gudX (Glucarate dehydratase-related protein) in Escherichia coli

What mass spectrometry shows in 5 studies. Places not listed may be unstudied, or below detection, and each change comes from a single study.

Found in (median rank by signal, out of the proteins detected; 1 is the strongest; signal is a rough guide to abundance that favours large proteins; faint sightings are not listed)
* cultured cells | #1200 of 2600 (4 studies, 740 to 1700)

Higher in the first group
* human serum vs RPMI medium, 2 h — Escherichia coli clinical strain MS14384 cells — 4.8× (n=6)
* nitroxoline-resistant mutant M1 vs wild type — Escherichia coli ATCC 25922 grown to early stationary phase in Mueller-Hinton broth — 3.7× (n=4)
* nitroxoline-resistant mutant M10 vs wild type — Escherichia coli ATCC 25922 grown to early stationary phase in Mueller-Hinton broth — 2.8× (n=4)

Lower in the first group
* nitroxoline-resistant mutant M7 vs wild type — Escherichia coli ATCC 25922 grown to early stationary phase in Mueller-Hinton broth — 1.9× (n=4)
* tolC ybjP double deletion vs wild type, exponential phase — Escherichia coli BW25113 cells grown in Mueller Hinton broth, exponential phase — 1.5× (n=3)